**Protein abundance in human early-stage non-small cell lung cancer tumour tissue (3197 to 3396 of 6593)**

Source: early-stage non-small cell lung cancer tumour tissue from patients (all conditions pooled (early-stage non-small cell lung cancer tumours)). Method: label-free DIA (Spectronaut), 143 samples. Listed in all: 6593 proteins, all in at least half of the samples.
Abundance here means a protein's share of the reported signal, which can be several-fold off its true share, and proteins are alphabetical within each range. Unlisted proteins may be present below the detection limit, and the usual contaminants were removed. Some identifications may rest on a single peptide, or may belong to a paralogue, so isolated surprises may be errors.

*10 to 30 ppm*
gene	protein
ABI3	ABI gene family member 3
ACACA	Acetyl-CoA carboxylase 1
ADGRF5	Adhesion G protein-coupled receptor F5
AGPAT3	1-acyl-sn-glycerol-3-phosphate acyltransferase gamma
AHCYL1	S-adenosylhomocysteine hydrolase-like protein 1
AKAP6	A-kinase anchor protein 6
ALDH3A1	Aldehyde dehydrogenase, dimeric NADP-preferring
ANKRD44	Serine/threonine-protein phosphatase 6 regulatory ankyrin repeat subunit B
AP1M2	AP-1 complex subunit mu-2
AP3M1	AP-3 complex subunit mu-1
APOBR	Apolipoprotein B receptor
APOC1	Apolipoprotein C-I
APP	Amyloid-beta precursor protein
ARFGEF1	Brefeldin A-inhibited guanine nucleotide-exchange protein 1
ARPC5L	Actin-related protein 2/3 complex subunit 5-like protein
ARSA	Arylsulfatase A
ATP6V0C	V-type proton ATPase 16 kDa proteolipid subunit c
AVL9	Late secretory pathway protein AVL9 homolog
BAG2	BAG family molecular chaperone regulator 2
BAIAP2L1	BAR/IMD domain-containing adapter protein 2-like 1
BHMT	Betaine--homocysteine S-methyltransferase 1
BIN2	Bridging integrator 2
BRD4	Bromodomain-containing protein 4
C19orf47	Uncharacterized protein C19orf47
CAMP	Cathelicidin antimicrobial peptide
CASP6	Caspase-6
CCDC88C	Protein Daple
CD177	CD177 antigen
CD34	Hematopoietic progenitor cell antigen CD34
CD38	ADP-ribosyl cyclase/cyclic ADP-ribose hydrolase 1
CDK9	Cyclin-dependent kinase 9
CEPT1	Choline/ethanolaminephosphotransferase 1
CHMP4B	Charged multivesicular body protein 4b
CIAO1	Probable cytosolic iron-sulfur protein assembly protein CIAO1
CLASP1	CLIP-associating protein 1
CLDN6	Claudin-6
CLUH	Clustered mitochondria protein homolog
CNOT3	CCR4-NOT transcription complex subunit 3
COG6	Conserved oligomeric Golgi complex subunit 6
COMMD2	COMM domain-containing protein 2
COPS2	COP9 signalosome complex subunit 2
CPSF3	Cleavage and polyadenylation specificity factor subunit 3
CTBP2	C-terminal-binding protein 2
CTSL	Procathepsin L
CXCL13	C-X-C motif chemokine 13
DCUN1D1	DCN1-like protein 1
DDC	Aromatic-L-amino-acid decarboxylase
DDX54	ATP-dependent RNA helicase DDX54
DEF6	Differentially expressed in FDCP 6 homolog
DGLUCY	D-glutamate cyclase, mitochondrial
DLG3	Disks large homolog 3
DMAC1	Distal membrane-arm assembly complex protein 1
DSC2	Desmocollin-2
EDEM3	ER degradation-enhancing alpha-mannosidase-like protein 3
EIF2B5	Translation initiation factor eIF2B subunit epsilon
EIF2D	Eukaryotic translation initiation factor 2D
ENDOD1	Endonuclease domain-containing 1 protein
EXOSC7	Exosome complex component RRP42
FAM114A1	Protein NOXP20
FAM3D	Protein FAM3D
FAM83B	Protein FAM83B
FAM91A1	Protein FAM91A1
FBXO6	F-box only protein 6
FCSK	L-fucose kinase
FGR	Tyrosine-protein kinase Fgr
FHOD1	FH1/FH2 domain-containing protein 1
FILIP1L	Filamin A-interacting protein 1-like
FIS1	Mitochondrial fission 1 protein
FN3KRP	Ketosamine-3-kinase
FOXK1	Forkhead box protein K1
FXR2	RNA-binding protein FXR2
GALK2	N-acetylgalactosamine kinase
GATAD2B	Transcriptional repressor p66-beta
GBP5	Guanylate-binding protein 5
GFPT2	Glutamine--fructose-6-phosphate aminotransferase [isomerizing] 2
GMFB	Glia maturation factor beta
GOLGB1	Golgin subfamily B member 1
HBG2	Hemoglobin subunit gamma-2
ICAM3	Intercellular adhesion molecule 3
IFIT3	Interferon-induced protein with tetratricopeptide repeats 3
IFT25	Intraflagellar transport protein 25 homolog
IFT57	Intraflagellar transport protein 57 homolog
IFT81	Intraflagellar transport protein 81 homolog
IGF2BP3	Insulin-like growth factor 2 mRNA-binding protein 3
IGLV2-14	Immunoglobulin lambda variable 2-14
IGLV3-9	Immunoglobulin lambda variable 3-9
ISG20L2	Interferon-stimulated 20 kDa exonuclease-like 2
ITGA3	Integrin alpha-3
ITGAX	Integrin alpha-X
IVNS1ABP	Influenza virus NS1A-binding protein
JAK1	Tyrosine-protein kinase JAK1
KHDRBS3	KH domain-containing, RNA-binding, signal transduction-associated protein 3
KIAA1217	Sickle tail protein homolog
KIF5C	Kinesin heavy chain isoform 5C
KLF7	Krueppel-like factor 7
KNOP1	Lysine-rich nucleolar protein 1
KYAT3	Kynurenine--oxoglutarate transaminase 3
LMF2	Lipase maturation factor 2
LRCH1	Leucine-rich repeat and calponin homology domain-containing protein 1
LRRC40	Leucine-rich repeat-containing protein 40
LUC7L2	Putative RNA-binding protein Luc7-like 2
MAN1A1	Mannosyl-oligosaccharide 1,2-alpha-mannosidase IA
MAP3K20	Mitogen-activated protein kinase kinase kinase 20
MAP3K4	Mitogen-activated protein kinase kinase kinase 4
MB	Myoglobin
MCUR1	Mitochondrial calcium uniporter regulator 1
MRPL14	Large ribosomal subunit protein uL14m
MRPL2	Large ribosomal subunit protein uL2m
MRPL44	Large ribosomal subunit protein mL44
MRPS28	Small ribosomal subunit protein bS1m
MRPS9	Small ribosomal subunit protein uS9m
MTHFD2	Bifunctional methylenetetrahydrofolate dehydrogenase/cyclohydrolase, mitochondrial
MTM1	Myotubularin
NAXD	ATP-dependent (S)-NAD(P)H-hydrate dehydratase
NCAPH	Condensin complex subunit 2
NKX2-1	Homeobox protein Nkx-2.1
NOC2L	Nucleolar complex protein 2 homolog
NOLC1	Nucleolar and coiled-body phosphoprotein 1
NTRK2	BDNF/NT-3 growth factors receptor
NXN	Nucleoredoxin
OCRL	Inositol polyphosphate 5-phosphatase OCRL
OPLAH	5-oxoprolinase
PAK1IP1	p21-activated protein kinase-interacting protein 1
PAPOLA	Poly(A) polymerase alpha
PARP14	Protein mono-ADP-ribosyltransferase PARP14
PCYT2	Ethanolamine-phosphate cytidylyltransferase
PGGT1B	Geranylgeranyl transferase type-1 subunit beta
PHPT1	14 kDa phosphohistidine phosphatase
PI4KA	Phosphatidylinositol 4-kinase alpha
PIBF1	Progesterone-induced-blocking factor 1
PIN4	Peptidyl-prolyl cis-trans isomerase NIMA-interacting 4
PIP4K2A	Phosphatidylinositol 5-phosphate 4-kinase type-2 alpha
PLA2G4A	Cytosolic phospholipase A2
PLSCR3	Phospholipid scramblase 3
PLTP	Phospholipid transfer protein
PPHLN1	Periphilin-1
PPP2R5A	Serine/threonine-protein phosphatase 2A 56 kDa regulatory subunit alpha isoform
PRKG1	cGMP-dependent protein kinase 1
PROS1	Vitamin K-dependent protein S
PSMD9	26S proteasome non-ATPase regulatory subunit 9
PTGDS	Prostaglandin-H2 D-isomerase
PTGES2	Prostaglandin E synthase 2
PZP	Pregnancy zone protein
RAB20	Ras-related protein Rab-20
RAB22A	Ras-related protein Rab-22A
RAB5A	Ras-related protein Rab-5A
RABGAP1	Rab GTPase-activating protein 1
RASA1	Ras GTPase-activating protein 1
RBBP5	Retinoblastoma-binding protein 5
RBM19	Probable RNA-binding protein 19
RBP1	Retinol-binding protein 1
RFC3	Replication factor C subunit 3
RICTOR	Rapamycin-insensitive companion of mTOR
RNASEH2A	Ribonuclease H2 subunit A
RNF13	E3 ubiquitin-protein ligase RNF13
RNF40	E3 ubiquitin-protein ligase BRE1B
ROS1	Proto-oncogene tyrosine-protein kinase ROS
RPL36A	Large ribosomal subunit protein eL42
RPS6KB1	Ribosomal protein S6 kinase beta-1
RSPH4A	Radial spoke head protein 4 homolog A
S100A13	Protein S100-A13
SCO2	Protein SCO2 homolog, mitochondrial
SELENOW	Selenoprotein W
SEPTIN5	Septin-5
SFRP2	Secreted frizzled-related protein 2
SGCE	Epsilon-sarcoglycan
SH3RF3	E3 ubiquitin-protein ligase SH3RF3
SIN3A	Paired amphipathic helix protein Sin3a
SMARCA2	SWI/SNF-related matrix-associated actin-dependent regulator of chromatin subfamily A member 2
SOX2	Transcription factor SOX-2
SPG21	Maspardin
SPTLC2	Serine palmitoyltransferase 2
SRC	Proto-oncogene tyrosine-protein kinase Src
STAG1	Cohesin subunit SA-1
STAG2	Cohesin subunit SA-2
STK38	Serine/threonine-protein kinase 38
STRN3	Striatin-3
SUGP1	SURP and G-patch domain-containing protein 1
SURF1	Surfeit locus protein 1
TBRG4	FAST kinase domain-containing protein 4
TCOF1	Treacle protein
TLE3	Transducin-like enhancer protein 3
TMEM214	Transmembrane protein 214
TNFAIP8	Tumor necrosis factor alpha-induced protein 8
TP53RK	EKC/KEOPS complex subunit TP53RK
TRAPPC8	Trafficking protein particle complex subunit 8
TRIM29	Tripartite motif-containing protein 29
TRIM46	Tripartite motif-containing protein 46
UAP1L1	UDP-N-acetylhexosamine pyrophosphorylase-like protein 1
UBE2T	Ubiquitin-conjugating enzyme E2 T
UNG	Uracil-DNA glycosylase
USP10	Ubiquitin carboxyl-terminal hydrolase 10
USP24	Ubiquitin carboxyl-terminal hydrolase 24
VCPIP1	Deubiquitinating protein VCPIP1
VKORC1L1	Vitamin K epoxide reductase complex subunit 1-like protein 1
VMA12	Vacuolar ATPase assembly protein VMA12
WDR91	WD repeat-containing protein 91
XAB2	Pre-mRNA-splicing factor SYF1
YIPF5	Protein YIPF5
ZFYVE19	Abscission/NoCut checkpoint regulator